TG 20:3_44:4

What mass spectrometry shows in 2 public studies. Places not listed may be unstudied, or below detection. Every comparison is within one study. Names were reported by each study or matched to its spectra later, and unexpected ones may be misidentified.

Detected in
* liver (Mus musculus)	1 study
* liver tumor (Mus musculus)	1 study

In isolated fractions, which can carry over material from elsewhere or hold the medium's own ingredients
* SH-SY5Y cells, endolysosomes (Homo sapiens)	1 study

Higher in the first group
* tumor vs adjacent liver, high fat diet with diethylnitrosamine [hepatocellular carcinoma tumor tissue of adult male C57BL/6N mice vs liver of adult male C57BL/6N mice]: 4× (n=4)